## Metabolites in untreated trophozoite-stage Plasmodium falciparum-infected red blood cells

Red blood cells infected with trophozoite-stage Plasmodium falciparum were enriched from culture by magnetic column (MACS) purification and extracted with cold methanol. Polar metabolites were measured by reversed-phase liquid chromatography–mass spectrometry in negative ion mode. Because whole infected cells were extracted, the profile mixes parasite and host erythrocyte metabolites.

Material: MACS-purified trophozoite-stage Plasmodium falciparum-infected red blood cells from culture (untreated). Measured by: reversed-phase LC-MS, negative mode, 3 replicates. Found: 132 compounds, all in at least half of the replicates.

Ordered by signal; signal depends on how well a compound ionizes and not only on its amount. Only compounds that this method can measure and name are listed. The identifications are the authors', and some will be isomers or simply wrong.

Glutamic acid; 2,3-Bisphosphoglyceric acid; Aspartic acid; dGTP or ATP; Lactic acid; Malic acid; Leucine; Glutathione; Isoleucine; Pro-Asp; UTP; Pyroglutamic acid; Phenylalanine; Glutathione disulfide; Cytidine; N-Carbamoylaspartic acid; Tyrosine; Succinic acid or Methylmalonic acid; Fructose 6-phosphate; NAD+; Glycerol 3-phosphate; Valine; dGDP or ADP; Maleic acid; CDP-ethanolamine; Pyruvic acid; Hypoxanthine; Gluconic acid.
Glutamine; 4-Phosphopantothenic acid; UDP-glucose; Fructose 1,6-bisphosphate; 3-Phosphoglyceric acid; Pipecolic acid; Methionine; 2-Oxoglutaric acid; Hexose; NADP+; UDP-N-acetylglucosamine; Phosphoenolpyruvic acid; CTP; 6-Phosphogluconic acid; Citric acid or Isocitric acid; Pro-Glu; GTP; GABA; Ribose 5-phosphate; IMP; UMP; Proline; Phosphoserine; Asp-Leu-His; Tryptophan; Ribose phosphate; UDP; dGMP or AMP.
Sedoheptulose 1-phosphate or Sedoheptulose 7-phosphate; Pyridoxine; N-Acetylalanine; Asparagine; Fumaric acid; dATP; PRPP; Dihydroxyacetone phosphate; Val-Asp; Threonine or Homoserine; N-Acetylglutamic acid; myo-Inositol; Sedoheptulose 1,7-bisphosphate; Ser-Asp; Citramalic acid; Orotic acid; dCTP; GMP; Dihydroorotic acid; GDP; Leu-Asp; Serine; Deoxyuridine; Pro-Glu-Glu; Ser-Asp-Leu; Histidine; Ribulose 5-phosphate; Octulose bisphosphate.
Gluconolactone; Thiamine; CDP; S-Adenosylhomocysteine; Aconitic acid; UDP-glucuronic acid; Pro-Val-Asn-Phe; Nicotinic acid; Guanine; N-Acetylornithine; NADPH; Alanine or Sarcosine; Folic acid; His-Val-Asp-Asp; Octulose phosphate; CMP; Lysine; 4-Pyridoxic acid; dTDP; Acetyllysine; CDP-choline; ADP-glucose; Glyceric acid; Pantothenic acid; Acetyl-CoA; Argininosuccinic acid; Ser-Ile-Asp; N-Acetylglucosamine 1-phosphate or N-Acetylglucosamine 6-phosphate.
Xanthosine; NMN; Adenine; Guanosine; XMP; dCMP; Pro-Glu-Glu-Lys; NADH; dCDP; FAD; Decanoyl-CoA; CoA; Orotidine 5'-monophosphate; Asp-Leu-Ser; Glucosamine 1-phosphate or Glucosamine 6-phosphate; IDP; dTMP; Biotin; dAMP; Riboflavin.

2,3-Bisphosphoglyceric acid and glutathione rank near the top; both are typical of erythrocytes, so the host red cell contributes strongly to this profile. Some names cover isobaric pairs that this method cannot separate, such as dGTP or ATP.